Title: Arabidopsis thaliana ATJ2, Chaperone protein dnaJ 2 [P42825]

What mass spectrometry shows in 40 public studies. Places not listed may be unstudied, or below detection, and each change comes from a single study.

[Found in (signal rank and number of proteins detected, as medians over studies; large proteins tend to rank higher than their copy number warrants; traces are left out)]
• cell suspension culture — no. 950 of 4800 (1 study)
• mature pollen — no. 880 of 3700 (1 study)
• seedling (Arabidopsis thaliana with Actinacidiphila bryophytorum) — no. 870 of 2400 (1 study)
• shoot — no. 1200 of 3700 (3 studies, 230 to 1900)
• seedling (Arabidopsis thaliana with Actinacidiphila cocklensis) — no. 1000 of 2400 (1 study)
• whole plant — no. 1700 of 5400 (4 studies, 600 to 4300)
• cultured cells — no. 1400 of 3500 (3 studies, 170 to 3300)
• seedling — no. 1700 of 4700 (13 studies, middle half 1000 to 2700)
• embryo — no. 1200 of 1900 (1 study)
• root — no. 2200 of 6200 (4 studies, 690 to 4200)
• leaf — no. 2300 of 3800 (2 studies, 1800 to 2800)
• seed — no. 4100 of 7800 (1 study)

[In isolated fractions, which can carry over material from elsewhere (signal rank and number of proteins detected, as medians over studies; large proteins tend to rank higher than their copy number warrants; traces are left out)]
• cultured cells, clathrin-coated vesicles — no. 310 of 3400 (1 study)
• leaf nuclei, nuclear extract — no. 370 of 1600 (1 study)
• cell suspension culture, soluble fraction — no. 1500 of 6000 (1 study)

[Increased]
• combined high light and chilling stress (72 h) vs control conditions, in Col-0, in rosette leaves of Arabidopsis thaliana Col-0 plants: 1.9x (n=3)
• gun1-101 clpc1 double mutant (20 days) vs wild type (11 days), in seedlings of Arabidopsis thaliana Col-0: 1.8x (n=3)
• heat acclimation (37 °C, 4.5 h) vs control 22 °C, rof1 rof2 double mutant, in rof1 rof2 double mutant Arabidopsis thaliana seedlings: quantified only in double heat (n=3)
• rof1 rof2 double mutant vs wild type, both after heat acclimation at 37 °C, in rof1 rof2 double mutant Arabidopsis thaliana seedlings vs wild-type Arabidopsis thaliana seedlings: 2.5x (n=3)

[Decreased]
• 96 h white light vs 0 h (etiolated), in whole seedlings of Arabidopsis thaliana Col-0 grown 3 days in the dark: 1.7x (n=3)
• carbon starvation vs control with carbon, in atg8 nine-gene mutant, in Arabidopsis thaliana plants: 16x (n=4)

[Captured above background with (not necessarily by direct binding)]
• YFP-PAD4 pull-down vs YFP alone, in GFP-trap pull-downs from rosette leaves of Arabidopsis thaliana 6 h after Pf0-1 avrRps4 infiltration: 16x (n=4)
• FLAG-tagged wild-type HSP70-1 pull-down vs untagged control, in anti-FLAG pull-downs from roots of Arabidopsis thaliana fei1fei2 seedlings: 4.9x (n=6)
• 3HA-FBW2 pull-down vs Col-0 control, in anti-HA immunoprecipitates from Arabidopsis thaliana seedlings: 10x (n=4)
• 3HA-FBW2 pull-down in ago1-27 mutant vs Col-0 control, in anti-HA immunoprecipitates from Arabidopsis thaliana seedlings: 9.6x (n=4)
• TML-AP-2μ-linker-GFP pull-down vs Col-0 control pull-down, in anti-GFP pull-downs from 5-day-old Arabidopsis thaliana seedlings: 2.5x (n=3)